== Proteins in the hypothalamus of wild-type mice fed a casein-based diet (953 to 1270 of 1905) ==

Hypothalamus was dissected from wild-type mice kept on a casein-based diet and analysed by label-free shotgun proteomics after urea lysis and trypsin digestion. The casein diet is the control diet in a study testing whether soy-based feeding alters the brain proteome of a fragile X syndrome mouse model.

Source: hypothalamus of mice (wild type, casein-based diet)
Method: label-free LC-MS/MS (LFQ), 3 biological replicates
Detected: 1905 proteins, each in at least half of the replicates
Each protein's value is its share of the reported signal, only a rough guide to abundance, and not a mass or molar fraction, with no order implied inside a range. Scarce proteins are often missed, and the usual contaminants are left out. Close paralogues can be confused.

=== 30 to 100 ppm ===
Acad9, Complex I assembly factor ACAD9, mitochondrial
Aco1, Cytoplasmic aconitate hydratase
Actn4, Alpha-actinin-4
Adam23, Disintegrin and metalloproteinase domain-containing protein 23
Adissp, Adipose-secreted signaling protein
Adk, Adenosine kinase
Adprh, ADP-ribosylhydrolase ARH1
Adss2, Adenylosuccinate synthetase isozyme 2
Afg3l2, Mitochondrial inner membrane m-AAA protease component AFG3L2
Agap3, Arf-GAP with GTPase, ANK repeat and PH domain-containing protein 3
Aimp1, Aminoacyl tRNA synthase complex-interacting multifunctional protein 1
Akr1b8, Aldose reductase-related protein 2
Aldh1a1, Aldehyde dehydrogenase 1A1
Alyref, THO complex subunit 4
Ampd2, AMP deaminase 2
Anxa2, Annexin A2
Ap1g1, AP-1 complex subunit gamma-1
Apoo, MICOS complex subunit Mic26
App, Amyloid-beta precursor protein
Arf4, ADP-ribosylation factor 4
Arf6, ADP-ribosylation factor 6
Arl3, ADP-ribosylation factor-like protein 3
Arl6ip5, PRA1 family protein 3
Arl8b, ADP-ribosylation factor-like protein 8B
Arrb1, Beta-arrestin-1
Asah1, Acid ceramidase
Atp1b3, Sodium/potassium-transporting ATPase subunit beta-3
Atp6ap1, V-type proton ATPase subunit S1
Atp6v0c, V-type proton ATPase 16 kDa proteolipid subunit c
Atp6v1g1, V-type proton ATPase subunit G 1
Baiap2, BAR/IMD domain-containing adapter protein 2
Blmh, Bleomycin hydrolase
Brk1, Protein BRICK1
Bsg, Basigin
C1qbp, Complement component 1 Q subcomponent-binding protein, mitochondrial
C2cd4c, C2 calcium-dependent domain-containing protein 4C
Cab39, Calcium-binding protein 39
Camk1, Calcium/calmodulin-dependent protein kinase type 1
Capza1, F-actin-capping protein subunit alpha-1
Cask, Peripheral plasma membrane protein CASK
Cd9, CD9 antigen
Cdh2, Cadherin-2
Cdipt, CDP-diacylglycerol--inositol 3-phosphatidyltransferase
Cdv3, Protein CDV3
Cenpv, Centromere protein V
Chmp4b, Charged multivesicular body protein 4b
Chordc1, Cysteine and histidine-rich domain-containing protein 1
Clic4, Chloride intracellular channel protein 4
Clpp, ATP-dependent Clp protease proteolytic subunit, mitochondrial
Clu, Clusterin
Cmas, N-acylneuraminate cytidylyltransferase
Cmbl, Carboxymethylenebutenolidase homolog
Cntnap2, Contactin-associated protein-like 2
Comtd1, Catechol O-methyltransferase domain-containing protein 1
Copa, Coatomer subunit alpha
Cops2, COP9 signalosome complex subunit 2
Cops5, COP9 signalosome complex subunit 5
Cops7a, COP9 signalosome complex subunit 7a
Cops8, COP9 signalosome complex subunit 8
Cpne1, Copine-1
Crk, Adapter molecule crk
Cryz, Quinone oxidoreductase
Csnk2b, Casein kinase II subunit beta
Cst3, Cystatin-C
Cul3, Cullin-3
Dcaf7, DDB1- and CUL4-associated factor 7
Dctn3, Dynactin subunit 3
Dctn4, Dynactin subunit 4
Ddc, Aromatic-L-amino-acid decarboxylase
Ddx17, Probable ATP-dependent RNA helicase DDX17
Decr1, 2,4-dienoyl-CoA reductase [(3E)-enoyl-CoA-producing], mitochondrial
Dhrs1, Dehydrogenase/reductase SDR family member 1
Dlg2, Disks large homolog 2
Dnpep, Aspartyl aminopeptidase
Dusp3, Dual specificity protein phosphatase 3
Eif2s1, Eukaryotic translation initiation factor 2 subunit 1
Eif2s3x/Eif2s3y, Eukaryotic translation initiation factor 2 subunit 3, X-linked
Eif4a1, Eukaryotic initiation factor 4A-I
Elavl1, ELAV-like protein 1
Elavl4, ELAV-like protein 4
Entpd2, Ectonucleoside triphosphate diphosphohydrolase 2
Eprs1, Bifunctional glutamate/proline--tRNA ligase
Erlin2, Erlin-2
Ermn, Ermin
Erp29, Endoplasmic reticulum resident protein 29
Fahd2a, Oxaloacetate tautomerase Fahd2a, mitochondrial
Fam136a, Protein FAM136A
Fam177a1, Protein FAM177A1
Fgf12, Fibroblast growth factor 12
Fhl1, Four and a half LIM domains protein 1
Fkbp2, Peptidyl-prolyl cis-trans isomerase FKBP2
Fkbp3, Peptidyl-prolyl cis-trans isomerase FKBP3
G3bp2, Ras GTPase-activating protein-binding protein 2
Gabra1, Gamma-aminobutyric acid receptor subunit alpha-1
Gabrb1, Gamma-aminobutyric acid receptor subunit beta-1
Git1, ARF GTPase-activating protein GIT1
Glrx, Glutaredoxin-1
Glrx3, Glutaredoxin-3
Gltp, Glycolipid transfer protein
Gnl1, Guanine nucleotide-binding protein-like 1
Gpr37l1, G-protein coupled receptor 37-like 1
Gria1, Glutamate receptor 1
Gria2, Glutamate receptor 2
Gsr, Glutathione reductase, mitochondrial
Gstm7/Gstm2, Glutathione S-transferase Mu 7
Guk1, Guanylate kinase
H1-0, Histone H1.0
H2aj, Histone H2A.J
Hars1, Histidine--tRNA ligase, cytoplasmic
Hdgf, Hepatoma-derived growth factor
Hdgfl3, Hepatoma-derived growth factor-related protein 3
Hgs, Hepatocyte growth factor-regulated tyrosine kinase substrate
Hint2, Adenosine 5'-monophosphoramidase HINT2
Hnrnpul2, Heterogeneous nuclear ribonucleoprotein U-like protein 2
Hsd17b12, Very-long-chain 3-oxoacyl-CoA reductase
Hsd17b4, Peroxisomal multifunctional enzyme type 2
Hsdl1, Inactive hydroxysteroid dehydrogenase-like protein 1
Hspa2, Heat shock-related 70 kDa protein 2
Ilf2, Interleukin enhancer-binding factor 2
Inpp4a, Inositol polyphosphate-4-phosphatase type I A
Ipo5, Importin-5
Iqsec1, IQ motif and SEC7 domain-containing protein 1
Kbtbd11, Kelch repeat and BTB domain-containing protein 11
Kcna2, Potassium voltage-gated channel subfamily A member 2
Kctd12, BTB/POZ domain-containing protein KCTD12
Khsrp, Far upstream element-binding protein 2
Kiaa0513, Uncharacterized protein KIAA0513
Kpna3, Importin subunit alpha-4
Lancl1, Glutathione S-transferase LANCL1
Lrrc47, Leucine-rich repeat-containing protein 47
Mapre1, Microtubule-associated protein RP/EB family member 1
Mat2a, S-adenosylmethionine synthase isoform type-2
Me2, NAD-dependent malic enzyme, mitochondrial
Mecp2, Methyl-CpG-binding protein 2
Mff, Mitochondrial fission factor
Micos13, MICOS complex subunit MIC13
Mpc2, Mitochondrial pyruvate carrier 2
Mpi, Mannose-6-phosphate isomerase
Mrpl12, Large ribosomal subunit protein bL12m
Mtarc2, Mitochondrial amidoxime reducing component 2
Mtch1, Mitochondrial carrier homolog 1
Mthfd1l, Monofunctional C1-tetrahydrofolate synthase, mitochondrial
Mtnd5, NADH-ubiquinone oxidoreductase chain 5
Mtx2, Metaxin-2
Myef2, Myelin expression factor 2
Myh9, Myosin-9
Myl12b, Myosin regulatory light chain 12B
Myo18a, Unconventional myosin-XVIIIa
Naca, Nascent polypeptide-associated complex subunit alpha, muscle-specific form
Naxd, ATP-dependent (S)-NAD(P)H-hydrate dehydratase
Ndufa11, NADH dehydrogenase [ubiquinone] 1 alpha subcomplex subunit 11
Ndufb1, NADH dehydrogenase [ubiquinone] 1 beta subcomplex subunit 1
Ndufb3, NADH dehydrogenase [ubiquinone] 1 beta subcomplex subunit 3
Ndufb6, NADH dehydrogenase [ubiquinone] 1 beta subcomplex subunit 6
Ndufv3, NADH dehydrogenase [ubiquinone] flavoprotein 3, mitochondrial
Nedd8, Ubiquitin-like protein NEDD8
Nlgn3, Neuroligin-3
Nono, Non-POU domain-containing octamer-binding protein
Nova1, RNA-binding protein Nova-1
Nrxn1, Neurexin-1
Ntrk2, BDNF/NT-3 growth factors receptor
Opalin, Opalin
Pa2g4, Proliferation-associated protein 2G4
Pafah1b3, Platelet-activating factor acetylhydrolase IB subunit alpha1
Pak3, Serine/threonine-protein kinase PAK 3
Pcca, Propionyl-CoA carboxylase alpha chain, mitochondrial
Pccb, Propionyl-CoA carboxylase beta chain, mitochondrial
Pcyox1, Prenylcysteine oxidase 1
Pdcd5, Programmed cell death protein 5
Pdcd6, Programmed cell death protein 6
Pdia4, Protein disulfide-isomerase A4
Pdia6, Protein disulfide-isomerase A6
Pfas, Phosphoribosylformylglycinamidine synthase
Pfdn1, Prefoldin subunit 1
Pfdn5, Prefoldin subunit 5
Pgls, 6-phosphogluconolactonase
Pgp, Glycerol-3-phosphate phosphatase
Phyhip, Phytanoyl-CoA hydroxylase-interacting protein
Pi4ka, Phosphatidylinositol 4-kinase alpha
Picalm, Phosphatidylinositol-binding clathrin assembly protein
Pin1, Peptidyl-prolyl cis-trans isomerase NIMA-interacting 1
Pithd1, PITH domain-containing protein 1
Pkia, cAMP-dependent protein kinase inhibitor alpha
Plcxd3, PI-PLC X domain-containing protein 3
Plpbp, Pyridoxal phosphate homeostasis protein
Plpp3, Phospholipid phosphatase 3
Pls3, Plastin-3
Pnp, Purine nucleoside phosphorylase
Ppfia3, Liprin-alpha-3
Ppp1ca, Serine/threonine-protein phosphatase PP1-alpha catalytic subunit
Ppp1r9b, Neurabin-2
Prkaca, cAMP-dependent protein kinase catalytic subunit alpha
Prkce, Protein kinase C epsilon type
Prkcsh, Glucosidase 2 subunit beta
Prpsap2, Phosphoribosyl pyrophosphate synthase-associated protein 2
Prune1, Exopolyphosphatase PRUNE1
Psd3, PH and SEC7 domain-containing protein 3
Psmb2, Proteasome subunit beta type-2
Psmb3, Proteasome subunit beta type-3
Psmb7, Proteasome subunit beta type-7
Psmc2, 26S proteasome regulatory subunit 7
Psmc4, 26S proteasome regulatory subunit 6B
Psmc6, 26S proteasome regulatory subunit 10B
Psmd1, 26S proteasome non-ATPase regulatory subunit 1
Psmd13, 26S proteasome non-ATPase regulatory subunit 13
Psmd3, 26S proteasome non-ATPase regulatory subunit 3
Psmd4, 26S proteasome non-ATPase regulatory subunit 4
Psmd6, 26S proteasome non-ATPase regulatory subunit 6
Psmd7, 26S proteasome non-ATPase regulatory subunit 7
Psmd9, 26S proteasome non-ATPase regulatory subunit 9
Psme1, Proteasome activator complex subunit 1
Pspc1, Paraspeckle component 1
Purb, Transcriptional regulator protein Pur-beta
Pycr3, Pyrroline-5-carboxylate reductase 3
Q8C3W1, Uncharacterized protein C1orf198 homolog
Rab18, Ras-related protein Rab-18
Rab3b, Ras-related protein Rab-3B
Rab3gap1, Rab3 GTPase-activating protein catalytic subunit
Rab5b, Ras-related protein Rab-5B
Rab6b, Ras-related protein Rab-6B
Rap1gap, Rap1 GTPase-activating protein 1
Rars1, Arginine--tRNA ligase, cytoplasmic
Rbmxl1, RNA binding motif protein, X-linked-like-1
Rgs7, Regulator of G-protein signaling 7
Rnpep, Aminopeptidase B
Rock2, Rho-associated protein kinase 2
Rpl10a, Large ribosomal subunit protein uL1
Rpl15, Large ribosomal subunit protein eL15
Rpl18, Large ribosomal subunit protein eL18
Rpl18a, Large ribosomal subunit protein eL20
Rpl21, Large ribosomal subunit protein eL21
Rpl22, Large ribosomal subunit protein eL22
Rpl23a, Large ribosomal subunit protein uL23
Rpl24, Large ribosomal subunit protein eL24
Rpl26, Large ribosomal subunit protein uL24
Rpl27, Large ribosomal subunit protein eL27
Rpl28, Large ribosomal subunit protein eL28
Rpl31, Large ribosomal subunit protein eL31
Rpl34, Large ribosomal subunit protein eL34
Rpl37a, Large ribosomal subunit protein eL43
Rpl9, Large ribosomal subunit protein uL6
Rps10, Small ribosomal subunit protein eS10
Rps13, Small ribosomal subunit protein uS15
Rps15, Small ribosomal subunit protein uS19
Rps15a, Small ribosomal subunit protein uS8
Rps17, Small ribosomal subunit protein eS17
Rps20, Small ribosomal subunit protein uS10
Rps24, Small ribosomal subunit protein eS24
Rps25, Small ribosomal subunit protein eS25
Rps27, Small ribosomal subunit protein eS27
Rps6ka2, Ribosomal protein S6 kinase alpha-2
Rtcb, RNA-splicing ligase RtcB homolog
RTRAF, RNA transcription, translation and transport factor protein
Ruvbl1, RuvB-like 1
Scamp3, Secretory carrier-associated membrane protein 3
Scg5, Neuroendocrine protein 7B2
Scn2a, Sodium channel protein type 2 subunit alpha
Sdhc, Succinate dehydrogenase cytochrome b560 subunit, mitochondrial
Sec22b, Vesicle-trafficking protein SEC22b
Septin4, Septin-4
Septin9, Septin-9
Serpinb1a, Leukocyte elastase inhibitor A
Sgip1, SH3-containing GRB2-like protein 3-interacting protein 1
Sgta, Small glutamine-rich tetratricopeptide repeat-containing protein alpha
Sh3bgrl, Adapter Sh3bgrl
Sh3gl3, Endophilin-A3
Slc12a2, Solute carrier family 12 member 2
Slc25a1, Tricarboxylate transport protein, mitochondrial
Slc25a25, Mitochondrial adenyl nucleotide antiporter SLC25A25
Slc2a1, Solute carrier family 2, facilitated glucose transporter member 1
Slc2a13, Proton myo-inositol cotransporter
Slc44a1, Choline transporter-like protein 1
Slc6a17, Sodium-dependent neutral amino acid transporter SLC6A17
Slc8a1, Sodium/calcium exchanger 1
Slc8a2, Sodium/calcium exchanger 2
Smap1, Stromal membrane-associated protein 1
Sncg, Gamma-synuclein
Snrpd2, Small nuclear ribonucleoprotein Sm D2
Snrpd3, Small nuclear ribonucleoprotein Sm D3
Snx1, Sorting nexin-1
Snx12, Sorting nexin-12
Snx27, Sorting nexin-27
Snx3, Sorting nexin-3
Sparc, SPARC
Src, Proto-oncogene tyrosine-protein kinase Src
Sri, Sorcin
Srm, Spermidine synthase
Srsf1, Serine/arginine-rich splicing factor 1
Srsf2, Serine/arginine-rich splicing factor 2
Stx7, Syntaxin-7
Stxbp5, Syntaxin-binding protein 5
Sugt1, Protein SGT1 homolog
Sult4a1, Sulfotransferase 4A1
Syncrip, Heterogeneous nuclear ribonucleoprotein Q
Syt2, Synaptotagmin-2
Tbc1d24, TBC1 domain family member 24
Tbcb, Tubulin-folding cofactor B
Tceal3, Transcription elongation factor A protein-like 3
Tf, Serotransferrin
Timm10, Mitochondrial import inner membrane translocase subunit Tim10
Timm13, Mitochondrial import inner membrane translocase subunit Tim13
Timm8a1, Mitochondrial import inner membrane translocase subunit Tim8 A
Tmed10, Transmembrane emp24 domain-containing protein 10
Tmem30a, Cell cycle control protein 50A
Tmx2, Thioredoxin-related transmembrane protein 2
Tomm40, Mitochondrial import receptor subunit TOM40 homolog
Tpp2, Tripeptidyl-peptidase 2
Tsfm, Elongation factor Ts, mitochondrial
Tsn, Translin
Txndc17, Thioredoxin domain-containing protein 17
Txnrd1, Thioredoxin reductase 1, cytoplasmic
Uba5, Ubiquitin-like modifier-activating enzyme 5
Ubqln1, Ubiquilin-1
Uchl3/Uchl4, Ubiquitin carboxyl-terminal hydrolase isozyme L3
Ugp2, UTP--glucose-1-phosphate uridylyltransferase
Vbp1, Prefoldin subunit 3
Vps26b, Vacuolar protein sorting-associated protein 26B
Vps29, Vacuolar protein sorting-associated protein 29